== Human cancer cells treated for 48 h with the mitochondrial transcription inhibitor IMT1 ==

Cultured human cancer cells were exposed to IMT1 for 48 hours and compared with untreated cells harvested at the same time. IMT1 blocks POLRMT, the RNA polymerase that transcribes mitochondrial DNA. Without that transcription, cells lose mitochondrial rRNAs, tRNAs and the mRNAs for core respiratory-chain subunits.

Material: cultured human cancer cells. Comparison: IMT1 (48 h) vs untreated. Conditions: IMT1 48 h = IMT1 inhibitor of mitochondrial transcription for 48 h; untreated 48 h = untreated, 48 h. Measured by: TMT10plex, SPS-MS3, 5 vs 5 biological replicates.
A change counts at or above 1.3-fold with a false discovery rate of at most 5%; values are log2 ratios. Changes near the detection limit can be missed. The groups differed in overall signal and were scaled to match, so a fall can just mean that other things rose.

Of 7749 proteins compared, 1 was higher and 132 lower in “IMT1 48 h” than in “untreated 48 h”.

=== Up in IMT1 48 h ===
gene	protein	log2_fold_change	replicates_agreeing
POLRMT	DNA-directed RNA polymerase, mitochondrial	+0.6	5/5

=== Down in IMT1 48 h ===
gene_name	protein_name	log2_fold_change	replicates_agreeing
MRPS21	Small ribosomal subunit protein bS21m	-2.2	5/5
MRPS33	Small ribosomal subunit protein mS33	-2.2	5/5
RPUSD4	Pseudouridylate synthase RPUSD4, mitochondrial	-2.1	5/5
MRPS18C	Small ribosomal subunit protein bS18m	-2.0	5/5
GTPBP10	GTP-binding protein 10	-2.0	5/5
FASTKD2	FAST kinase domain-containing protein 2, mitochondrial	-1.9	5/5
MRPL33	Large ribosomal subunit protein bL33m	-1.8	5/5
MRPS15	Small ribosomal subunit protein uS15m	-1.7	5/5
MRPS5	Small ribosomal subunit protein uS5m	-1.7	5/5
SLIRP	SRA stem-loop-interacting RNA-binding protein, mitochondrial	-1.7	5/5
MRPL58	Large ribosomal subunit protein mL62	-1.7	5/5
MRPL14	Large ribosomal subunit protein uL14m	-1.7	5/5
MRPL13	Large ribosomal subunit protein uL13m	-1.7	5/5
MRPL49	Large ribosomal subunit protein mL49	-1.7	5/5
MRPL9	Large ribosomal subunit protein bL9m	-1.7	5/5
LRPPRC	Leucine-rich PPR motif-containing protein, mitochondrial	-1.7	5/5
MRPL4	Large ribosomal subunit protein uL4m	-1.7	5/5
MRPL3	Large ribosomal subunit protein uL3m	-1.6	5/5
MRPL11	Large ribosomal subunit protein uL11m	-1.6	5/5
CHCHD1	Small ribosomal subunit protein mS37	-1.6	5/5
MRPS9	Small ribosomal subunit protein uS9m	-1.6	5/5
MRPS12	Small ribosomal subunit protein uS12m	-1.6	5/5
MRPL37	Large ribosomal subunit protein mL37	-1.6	5/5
MRPS23	Small ribosomal subunit protein mS23	-1.6	5/5
MRPL17	Large ribosomal subunit protein bL17m	-1.6	5/5
MRPL30	Large ribosomal subunit protein uL30m	-1.6	5/5
MRPS18A	Large ribosomal subunit protein mL66	-1.6	5/5
DAP3	Small ribosomal subunit protein mS29	-1.5	5/5
NDUFC2/NDUFC2-KCTD14	NADH dehydrogenase [ubiquinone] 1 subunit C2	-1.5	5/5
MRPL38	Large ribosomal subunit protein mL38	-1.5	5/5
MRPL35	Large ribosomal subunit protein bL35m	-1.5	5/5
MRPS7	Small ribosomal subunit protein uS7m	-1.5	5/5
TRUB2	Pseudouridylate synthase TRUB2, mitochondrial	-1.5	5/5
MRPL55	Large ribosomal subunit protein mL55	-1.5	5/5
MRPS24	Small ribosomal subunit protein uS3m	-1.5	5/5
MRPS35	Small ribosomal subunit protein mS35	-1.4	5/5
MRPL19	Large ribosomal subunit protein bL19m	-1.4	5/5
GADD45GIP1	Large ribosomal subunit protein mL64	-1.4	5/5
MRPL16	Large ribosomal subunit protein uL16m	-1.4	5/5
MT-CO2	Cytochrome c oxidase subunit 2	-1.4	5/5
MRPS30	Large ribosomal subunit protein mL65	-1.4	5/5
MRPL45	Large ribosomal subunit protein mL45	-1.4	5/5
MRPL34	Large ribosomal subunit protein bL34m	-1.4	5/5
MRPL54	Large ribosomal subunit protein mL54	-1.4	5/5
MRPL48	Large ribosomal subunit protein mL48	-1.4	5/5
MRPL18	Large ribosomal subunit protein uL18m	-1.3	5/5
MALSU1	Mitochondrial assembly of ribosomal large subunit protein 1	-1.3	5/5
MRPL28	Large ribosomal subunit protein bL28m	-1.3	5/5
NDUFA7	NADH dehydrogenase [ubiquinone] 1 alpha subcomplex subunit 7	-1.3	5/5
MRPL15	Large ribosomal subunit protein uL15m	-1.3	5/5
MRPS14	Small ribosomal subunit protein uS14m	-1.3	5/5
MRPL51	Large ribosomal subunit protein mL51	-1.3	5/5
MRPL39	Large ribosomal subunit protein mL39	-1.3	5/5
MRPL2	Large ribosomal subunit protein uL2m	-1.3	5/5
NDUFS6	NADH dehydrogenase [ubiquinone] iron-sulfur protein 6, mitochondrial	-1.3	5/5
MT-ATP8	ATP synthase F(0) complex subunit 8	-1.3	5/5
PTCD2	Pentatricopeptide repeat-containing protein 2, mitochondrial	-1.3	5/5
NDUFA13	NADH dehydrogenase [ubiquinone] 1 alpha subcomplex subunit 13	-1.3	5/5
PTCD3	Small ribosomal subunit protein mS39	-1.3	5/5
NDUFS5	NADH dehydrogenase [ubiquinone] iron-sulfur protein 5	-1.3	5/5
MRPL27	Large ribosomal subunit protein bL27m	-1.3	5/5
MRPS31	Small ribosomal subunit protein mS31	-1.3	5/5
NDUFB8	NADH dehydrogenase [ubiquinone] 1 beta subcomplex subunit 8, mitochondrial	-1.3	5/5
NDUFB4	NADH dehydrogenase [ubiquinone] 1 beta subcomplex subunit 4	-1.3	5/5
NDUFB1	NADH dehydrogenase [ubiquinone] 1 beta subcomplex subunit 1	-1.3	5/5
MRPL52	Large ribosomal subunit protein mL52	-1.3	5/5
MRPL23	Large ribosomal subunit protein uL23m	-1.2	5/5
TFB1M	Dimethyladenosine transferase 1, mitochondrial	-1.2	5/5
MRPS10	Small ribosomal subunit protein uS10m	-1.2	5/5
MRPL40	Large ribosomal subunit protein mL40	-1.2	5/5
COX7A2	Cytochrome c oxidase subunit 7A2, mitochondrial	-1.2	5/5
MRPL24	Large ribosomal subunit protein uL24m	-1.2	5/5
MRPS11	Small ribosomal subunit protein uS11m	-1.2	5/5
MRM1	rRNA methyltransferase 1, mitochondrial	-1.2	5/5
MRPL32	Large ribosomal subunit protein bL32m	-1.2	5/5
MRPS2	Small ribosomal subunit protein uS2m	-1.2	5/5
AURKAIP1	Small ribosomal subunit protein mS38	-1.2	5/5
MRPL41	Large ribosomal subunit protein mL41	-1.1	5/5
MRPL57	Large ribosomal subunit protein mL63	-1.1	5/5
BNIP3	BCL2/adenovirus E1B 19 kDa protein-interacting protein 3	-1.1	5/5
BNIP3L	BCL2/adenovirus E1B 19 kDa protein-interacting protein 3-like	-1.1	5/5
NOA1	Nitric oxide-associated protein 1	-1.1	5/5
NDUFA12	NADH dehydrogenase [ubiquinone] 1 alpha subcomplex subunit 12	-1.1	5/5
NDUFA3	NADH dehydrogenase [ubiquinone] 1 alpha subcomplex subunit 3	-1.1	5/5
MRPL50	Large ribosomal subunit protein mL50	-1.1	5/5
MRPS28	Small ribosomal subunit protein bS1m	-1.1	5/5
MRPL44	Large ribosomal subunit protein mL44	-1.1	5/5
ERAL1	GTPase Era, mitochondrial	-1.1	5/5
ATP5MJ	ATP synthase F(0) complex subunit j, mitochondrial	-1.0	5/5
COX5B	Cytochrome c oxidase subunit 5B, mitochondrial	-1.0	5/5
COX6C	Cytochrome c oxidase subunit 6C	-1.0	5/5
MRPS18B	Small ribosomal subunit protein mS40	-1.0	5/5
UQCRB	Cytochrome b-c1 complex subunit 7	-1.0	5/5
MRPL47	Large ribosomal subunit protein uL29m	-0.9	5/5
MRPL43	Large ribosomal subunit protein mL43	-0.9	5/5
MRPL22	Large ribosomal subunit protein uL22m	-0.9	5/5
UQCRC2	Cytochrome b-c1 complex subunit 2, mitochondrial	-0.9	5/5
NDUFB7	NADH dehydrogenase [ubiquinone] 1 beta subcomplex subunit 7	-0.9	5/5
MRPL20	Large ribosomal subunit protein bL20m	-0.9	5/5
NDUFA8	NADH dehydrogenase [ubiquinone] 1 alpha subcomplex subunit 8	-0.9	5/5
MRPL21	Large ribosomal subunit protein bL21m	-0.8	5/5
GTPBP8	GTP-binding protein 8	-0.8	5/5
PFKFB4	6-phosphofructo-2-kinase/fructose-2,6-bisphosphatase 4	-0.8	5/5
NDUFA2	NADH dehydrogenase [ubiquinone] 1 alpha subcomplex subunit 2	-0.8	5/5
NDUFS1	NADH-ubiquinone oxidoreductase 75 kDa subunit, mitochondrial	-0.8	5/5
NDUFV1	NADH dehydrogenase [ubiquinone] flavoprotein 1, mitochondrial	-0.8	5/5
MTG1	Mitochondrial ribosome-associated GTPase 1	-0.8	5/5
EGLN1	Egl nine homolog 1	-0.8	5/5
KDM3A	Lysine-specific demethylase 3A	-0.8	5/5
NDUFV2	NADH dehydrogenase [ubiquinone] flavoprotein 2, mitochondrial	-0.8	5/5
NDUFB9	NADH dehydrogenase [ubiquinone] 1 beta subcomplex subunit 9	-0.8	5/5
MRPS22	Small ribosomal subunit protein mS22	-0.7	5/5
NDUFA11	NADH dehydrogenase [ubiquinone] 1 alpha subcomplex subunit 11	-0.7	5/5
MTERF3	Transcription termination factor 3, mitochondrial	-0.7	5/5
NDUFA10	NADH dehydrogenase [ubiquinone] 1 alpha subcomplex subunit 10, mitochondrial	-0.7	5/5
DHX30	ATP-dependent RNA helicase DHX30	-0.7	5/5
MTERF4	Transcription termination factor 4, mitochondrial	-0.7	5/5
PTCD1	Pentatricopeptide repeat-containing protein 1, mitochondrial	-0.6	5/5
UQCRC1	Cytochrome b-c1 complex subunit 1, mitochondrial	-0.6	5/5
MRPL42	Large ribosomal subunit protein mL42	-0.6	5/5
UQCRFS1/UQCRFS1P1	Cytochrome b-c1 complex subunit Rieske, mitochondrial	-0.6	5/5
NDUFS7	NADH dehydrogenase [ubiquinone] iron-sulfur protein 7, mitochondrial	-0.6	5/5
NDUFA4	Cytochrome c oxidase subunit NDUFA4	-0.6	5/5
ECSIT	Evolutionarily conserved signaling intermediate in Toll pathway, mitochondrial	-0.6	5/5
RPUSD3	Mitochondrial mRNA pseudouridine synthase RPUSD3	-0.6	5/5
MRPL1	Large ribosomal subunit protein uL1m	-0.5	5/5
NGRN	Neugrin	-0.5	5/5
MTPAP	Poly(A) RNA polymerase, mitochondrial	-0.5	5/5
PDK3	[Pyruvate dehydrogenase (acetyl-transferring)] kinase isozyme 3, mitochondrial	-0.5	5/5
TNIP1	TNFAIP3-interacting protein 1	-0.4	5/5
PRORP	Mitochondrial ribonuclease P catalytic subunit	-0.4	5/5
MRPL46	Large ribosomal subunit protein mL46	-0.4	5/5

Mitochondrial ribosome subunits dominate the decreases, together with the mitochondrial mRNA-stabilising pair LRPPRC and SLIRP. A few nuclear-encoded respiratory-chain subunits, NDUFC2, NDUFA2, ATP5MJ and UQCRC1, also fall, as expected when their mtDNA-encoded partners are missing. POLRMT itself rises modestly, which may reflect a compensatory response to its inhibition.